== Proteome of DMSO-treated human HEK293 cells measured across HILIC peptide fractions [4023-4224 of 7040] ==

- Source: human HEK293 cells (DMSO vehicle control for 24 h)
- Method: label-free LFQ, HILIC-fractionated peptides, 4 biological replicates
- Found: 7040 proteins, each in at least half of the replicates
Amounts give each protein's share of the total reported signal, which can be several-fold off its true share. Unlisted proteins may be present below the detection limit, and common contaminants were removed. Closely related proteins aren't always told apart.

rank,gene,protein_id,name,share (ppm)
4023,KLHL42,Q9P2K6,Kelch-like protein 42,22
4024,GTF2H4,Q92759,General transcription factor IIH subunit 4,22
4025,CBX8,Q9HC52,Chromobox protein homolog 8,22
4026,TTI1,O43156,TELO2-interacting protein 1 homolog,22
4027,UBE2G2,P60604,Ubiquitin-conjugating enzyme E2 G2,22
4028,GALM,Q96C23,Galactose mutarotase,22
4029,KIF1C,O43896,Kinesin-like protein KIF1C,22
4030,QTRT1,Q9BXR0,Queuine tRNA-ribosyltransferase catalytic subunit 1,22
4031,ARHGEF12,Q9NZN5,Rho guanine nucleotide exchange factor 12,22
4032,NDUFAF3,Q9BU61,NADH dehydrogenase [ubiquinone] 1 alpha subcomplex assembly factor 3,22
4033,ELP2,Q6IA86,Elongator complex protein 2,22
4034,TMX4,Q9H1E5,Thioredoxin-related transmembrane protein 4,22
4035,PNPLA6,Q8IY17,Patatin-like phospholipase domain-containing protein 6,22
4036,NABP2,Q9BQ15,SOSS complex subunit B1,22
4037,TBC1D5,Q92609,TBC1 domain family member 5,22
4038,OTULIN,Q96BN8,Ubiquitin thioesterase otulin,22
4039,TUBGCP6,Q96RT7,Gamma-tubulin complex component 6,22
4040,SULT1A4/SULT1A3,P0DMN0,Sulfotransferase 1A4,22
4041,POP7,O75817,Ribonuclease P protein subunit p20,22
4042,MAN2A1,Q16706,Alpha-mannosidase 2,22
4043,RAB4A,P20338,Ras-related protein Rab-4A,22
4044,GNPAT,O15228,Dihydroxyacetone phosphate acyltransferase,22
4045,ERICH5,Q6P6B1,Glutamate-rich protein 5,22
4046,ZNF830,Q96NB3,Zinc finger protein 830,22
4047,RSBN1L,Q6PCB5,Lysine-specific demethylase RSBN1L,22
4048,CAMK2G,Q13555,Calcium/calmodulin-dependent protein kinase type II subunit gamma,22
4049,SLAIN2,Q9P270,SLAIN motif-containing protein 2,22
4050,TCP11L1,Q9NUJ3,T-complex protein 11-like protein 1,22
4051,ARL14EP,Q8N8R7,ARL14 effector protein,22
4052,NR2F2,P24468,COUP transcription factor 2,22
4053,ARMC9,Q7Z3E5,LisH domain-containing protein ARMC9,22
4054,SVIL,O95425,Supervillin,22
4055,CNOT4,O95628,CCR4-NOT transcription complex subunit 4,22
4056,PDF,Q9HBH1,"Peptide deformylase, mitochondrial",22
4057,TIMM21,Q9BVV7,Mitochondrial import inner membrane translocase subunit Tim21,22
4058,TMEM223,A0PJW6,Transmembrane protein 223,22
4059,MAP3K4,Q9Y6R4,Mitogen-activated protein kinase kinase kinase 4,22
4060,TUBA1A/TUBA3D/TUBA3C,Q71U36,Tubulin alpha-1A chain,22
4061,PIKFYVE,Q9Y2I7,1-phosphatidylinositol 3-phosphate 5-kinase,22
4062,CLU,P10909,Clusterin,22
4063,BLOC1S2,Q6QNY1,Biogenesis of lysosome-related organelles complex 1 subunit 2,22
4064,STRIP1,Q5VSL9,Striatin-interacting protein 1,22
4065,PRKACB,P22694,cAMP-dependent protein kinase catalytic subunit beta,22
4066,DMD,P11532,Dystrophin,22
4067,SNAP47,Q5SQN1,Synaptosomal-associated protein 47,22
4068,KLHL2,O95198,Kelch-like protein 2,22
4069,LRRC57,Q8N9N7,Leucine-rich repeat-containing protein 57,22
4070,SIRT2,Q8IXJ6,NAD-dependent protein deacetylase sirtuin-2,22
4071,MRPL32,Q9BYC8,Large ribosomal subunit protein bL32m,22
4072,NSD2,O96028,Histone-lysine N-methyltransferase NSD2,22
4073,RCC1L,Q96I51,RCC1-like G exchanging factor-like protein,22
4074,QDPR,P09417,Dihydropteridine reductase,22
4075,PDRG1,Q9NUG6,p53 and DNA damage-regulated protein 1,22
4076,EIPR1,Q53HC9,EARP and GARP complex-interacting protein 1,22
4077,AS3MT,Q9HBK9,Arsenite methyltransferase,22
4078,KIF5C,O60282,Kinesin heavy chain isoform 5C,22
4079,NT5DC3,Q86UY8,5'-nucleotidase domain-containing protein 3,22
4080,TAF8,Q7Z7C8,Transcription initiation factor TFIID subunit 8,21
4081,DAG1,Q14118,Dystroglycan 1,21
4082,CDC45,O75419,Cell division control protein 45 homolog,21
4083,VRK3,Q8IV63,Serine/threonine-protein kinase VRK3,21
4084,RBM45,Q8IUH3,RNA-binding protein 45,21
4085,ZC2HC1A,Q96GY0,Zinc finger C2HC domain-containing protein 1A,21
4086,UFSP2,Q9NUQ7,Ufm1-specific protease 2,21
4087,PHF23,Q9BUL5,PHD finger protein 23,21
4088,FCHO2,Q0JRZ9,F-BAR domain only protein 2,21
4089,KIAA1191,Q96A73,Putative monooxygenase p33MONOX,21
4090,NECTIN2,Q92692,Nectin-2,21
4091,FBXL18,Q96ME1,F-box/LRR-repeat protein 18,21
4092,STRN3,Q13033,Striatin-3,21
4093,NFKBIB,Q15653,NF-kappa-B inhibitor beta,21
4094,RAB8B,Q92930,Ras-related protein Rab-8B,21
4095,TDRD7,Q8NHU6,Tudor domain-containing protein 7,21
4096,CASP8,Q14790,Caspase-8,21
4097,TIMM10B,Q9Y5J6,Mitochondrial import inner membrane translocase subunit Tim10 B,21
4098,TAF9B,Q9HBM6,Transcription initiation factor TFIID subunit 9B,21
4099,CCZ1/CCZ1B,P86791,Vacuolar fusion protein CCZ1 homolog,21
4100,FOXK2,Q01167,Forkhead box protein K2,21
4101,DNAJC13,O75165,DnaJ homolog subfamily C member 13,21
4102,ADAMTS1,Q9UHI8,A disintegrin and metalloproteinase with thrombospondin motifs 1,21
4103,COMMD5,Q9GZQ3,COMM domain-containing protein 5,21
4104,RPL3L,Q92901,Ribosomal protein uL3-like,21
4105,ARMC8,Q8IUR7,Armadillo repeat-containing protein 8,21
4106,CBLL1,Q75N03,E3 ubiquitin-protein ligase Hakai,21
4107,SEPTIN3,Q9UH03,Neuronal-specific septin-3,21
4108,PPP2R1B,P30154,Serine/threonine-protein phosphatase 2A 65 kDa regulatory subunit A beta isoform,21
4109,RABEPK,Q7Z6M1,Rab9 effector protein with kelch motifs,21
4110,LDB1,Q86U70,LIM domain-binding protein 1,21
4111,ANKZF1,Q9H8Y5,tRNA endonuclease ANKZF1,21
4112,C8orf82,Q6P1X6,UPF0598 protein C8orf82,21
4113,VGLL4,Q14135,Transcription cofactor vestigial-like protein 4,21
4114,VPS33B,Q9H267,Vacuolar protein sorting-associated protein 33B,21
4115,BRPF1,P55201,Peregrin,21
4116,MAP3K7,O43318,Mitogen-activated protein kinase kinase kinase 7,21
4117,DROSHA,Q9NRR4,Ribonuclease 3,21
4118,ARL8A,Q96BM9,ADP-ribosylation factor-like protein 8A,21
4119,C5orf24,Q7Z6I8,UPF0461 protein C5orf24,21
4120,DOCK11,Q5JSL3,Dedicator of cytokinesis protein 11,21
4121,TSEN34,Q9BSV6,tRNA-splicing endonuclease subunit Sen34,21
4122,NAPG,Q99747,Gamma-soluble NSF attachment protein,21
4123,TPRKB,Q9Y3C4,EKC/KEOPS complex subunit TPRKB,21
4124,RTN4IP1,Q8WWV3,"NAD(P)H oxidoreductase RTN4IP1, mitochondrial",21
4125,PRORP,O15091,Mitochondrial ribonuclease P catalytic subunit,21
4126,FSAF1,Q8NDD1,40S small subunit processome assembly factor 1,21
4127,MAP3K2,Q9Y2U5,Mitogen-activated protein kinase kinase kinase 2,21
4128,TRABD,Q9H4I3,TraB domain-containing protein,21
4129,GPX1,P07203,Glutathione peroxidase 1,21
4130,KDSR,Q06136,3-ketodihydrosphingosine reductase,21
4131,RRAGC,Q9HB90,Ras-related GTP-binding protein C,21
4132,KAT6A,Q92794,Histone acetyltransferase KAT6A,21
4133,KIF13B,Q9NQT8,Kinesin-like protein KIF13B,21
4134,GLI3,P10071,Transcriptional activator GLI3,21
4135,NPC1,O15118,NPC intracellular cholesterol transporter 1,21
4136,LMBRD1,Q9NUN5,Lysosomal cobalamin transport escort protein LMBD1,21
4137,UIMC1,Q96RL1,BRCA1-A complex subunit RAP80,21
4138,THNSL1,Q8IYQ7,Threonine synthase-like 1,21
4139,GATB,O75879,"Glutamyl-tRNA(Gln) amidotransferase subunit B, mitochondrial",21
4140,CDCA5,Q96FF9,Sororin,21
4141,CENPU,Q71F23,Centromere protein U,21
4142,MFGE8,Q08431,Lactadherin,21
4143,ALG12,Q9BV10,"Dol-P-Man:Man(7)GlcNAc(2)-PP-Dol alpha-1,6-mannosyltransferase",21
4144,GTF2E1,P29083,General transcription factor IIE subunit 1,21
4145,ELP6,Q0PNE2,Elongator complex protein 6,21
4146,BICD2,Q8TD16,Protein bicaudal D homolog 2,21
4147,ZNF292,O60281,Zinc finger protein 292,20
4148,ITPR2,Q14571,"Inositol 1,4,5-trisphosphate-gated calcium channel ITPR2",20
4149,RAB6B,Q9NRW1,Ras-related protein Rab-6B,20
4150,SELENOO,Q9BVL4,"Protein adenylyltransferase SelO, mitochondrial",20
4151,VPS13C,Q709C8,Intermembrane lipid transfer protein VPS13C,20
4152,ERGIC2,Q96RQ1,Endoplasmic reticulum-Golgi intermediate compartment protein 2,20
4153,ECSIT,Q9BQ95,"Evolutionarily conserved signaling intermediate in Toll pathway, mitochondrial",20
4154,PIP4K2A,P48426,Phosphatidylinositol 5-phosphate 4-kinase type-2 alpha,20
4155,MB21D2,Q8IYB1,Nucleotidyltransferase MB21D2,20
4156,ANKMY2,Q8IV38,Ankyrin repeat and MYND domain-containing protein 2,20
4157,RAD51AP1,Q96B01,RAD51-associated protein 1,20
4158,ITGA3,P26006,Integrin alpha-3,20
4159,ING3,Q9NXR8,Inhibitor of growth protein 3,20
4160,EP400,Q96L91,E1A-binding protein p400,20
4161,PDK1,Q15118,"[Pyruvate dehydrogenase (acetyl-transferring)] kinase isozyme 1, mitochondrial",20
4162,CHMP7,Q8WUX9,Charged multivesicular body protein 7,20
4163,IAH1,Q2TAA2,Isoamyl acetate-hydrolyzing esterase 1 homolog,20
4164,NEU1,Q99519,Sialidase-1,20
4165,MYL1/MYL3,P05976,"Myosin light chain 1/3, skeletal muscle isoform",20
4166,SPRTN,Q9H040,DNA-dependent metalloprotease SPRTN,20
4167,ATG2A,Q2TAZ0,Autophagy-related protein 2 homolog A,20
4168,NUDT10,Q8NFP7,Diphosphoinositol polyphosphate phosphohydrolase 3-alpha,20
4169,CRYZL1,O95825,Quinone oxidoreductase-like protein 1,20
4170,ASAP1,Q9ULH1,"Arf-GAP with SH3 domain, ANK repeat and PH domain-containing protein 1",20
4171,SMC5,Q8IY18,Structural maintenance of chromosomes protein 5,20
4172,CDYL,Q9Y232,Chromodomain Y-like protein,20
4173,VPS37B,Q9H9H4,Vacuolar protein sorting-associated protein 37B,20
4174,RABL3,Q5HYI8,Rab-like protein 3,20
4175,TATDN1,Q6P1N9,Deoxyribonuclease TATDN1,20
4176,AUH,Q13825,"Methylglutaconyl-CoA hydratase, mitochondrial",20
4177,STAM2,O75886,Signal transducing adapter molecule 2,20
4178,INPPL1,O15357,"Phosphatidylinositol 3,4,5-trisphosphate 5-phosphatase 2",20
4179,PCCA,P05165,"Propionyl-CoA carboxylase alpha chain, mitochondrial",20
4180,LAMA4,Q16363,Laminin subunit alpha-4,20
4181,EIF4ENIF1,Q9NRA8,Eukaryotic translation initiation factor 4E transporter,20
4182,ZMYM2,Q9UBW7,Zinc finger MYM-type protein 2,20
4183,THEM6,Q8WUY1,Protein THEM6,20
4184,PIP5K1A,Q99755,Phosphatidylinositol 4-phosphate 5-kinase type-1 alpha,20
4185,TAP2,Q03519,Antigen peptide transporter 2,20
4186,EIF1B,O60739,Eukaryotic translation initiation factor 1b,20
4187,ACYP1,P07311,Acylphosphatase-1,20
4188,PATJ,Q8NI35,InaD-like protein,20
4189,NCOA6,Q14686,Nuclear receptor coactivator 6,20
4190,THG1L,Q9NWX6,Probable tRNA(His) guanylyltransferase,20
4191,SHC1,P29353,SHC-transforming protein 1,20
4192,PTPRK,Q15262,Receptor-type tyrosine-protein phosphatase kappa,20
4193,P3H3,Q8IVL6,Prolyl 3-hydroxylase 3,20
4194,ZYG11B,Q9C0D3,Protein zyg-11 homolog B,20
4195,TRMT61A,Q96FX7,tRNA (adenine(58)-N(1))-methyltransferase catalytic subunit TRMT61A,20
4196,DCAF16,Q9NXF7,DDB1- and CUL4-associated factor 16,20
4197,WFS1,O76024,Wolframin,20
4198,PISD,Q9UG56,"Phosphatidylserine decarboxylase proenzyme, mitochondrial",20
4199,CEP192,Q8TEP8,Centrosomal protein of 192 kDa,20
4200,COQ3,Q9NZJ6,"Ubiquinone biosynthesis O-methyltransferase, mitochondrial",20
4201,IVNS1ABP,Q9Y6Y0,Influenza virus NS1A-binding protein,20
4202,ZNF740,Q8NDX6,Zinc finger protein 740,20
4203,NFIX,Q14938,Nuclear factor 1 X-type,20
4204,DPY19L1,Q2PZI1,Protein C-mannosyl-transferase DPY19L1,20
4205,ZHX1,Q9UKY1,Zinc fingers and homeoboxes protein 1,20
4206,TRIP4,Q15650,Activating signal cointegrator 1,20
4207,LAMC1,P11047,Laminin subunit gamma-1,20
4208,ZNF106,Q9H2Y7,Zinc finger protein 106,20
4209,RAB11FIP5,Q9BXF6,Rab11 family-interacting protein 5,20
4210,SPNS1,Q9H2V7,Protein spinster homolog 1,20
4211,RABAC1,Q9UI14,Prenylated Rab acceptor protein 1,20
4212,TMEM192,Q8IY95,Transmembrane protein 192,20
4213,CREB1,P16220,Cyclic AMP-responsive element-binding protein 1,20
4214,PGM2L1,Q6PCE3,"Glucose 1,6-bisphosphate synthase",20
4215,INTS1,Q8N201,Integrator complex subunit 1,20
4216,SURF2,Q15527,Surfeit locus protein 2,20
4217,TIMELESS,Q9UNS1,Protein timeless homolog,20
4218,USP19,O94966,Ubiquitin carboxyl-terminal hydrolase 19,20
4219,STK10,O94804,Serine/threonine-protein kinase 10,20
4220,HOXA13,P31271,Homeobox protein Hox-A13,20
4221,PTPN23,Q9H3S7,Tyrosine-protein phosphatase non-receptor type 23,20
4222,EED,O75530,Polycomb protein EED,20
4223,PBX3,P40426,Pre-B-cell leukemia transcription factor 3,20
4224,MAPK8,P45983,Mitogen-activated protein kinase 8,20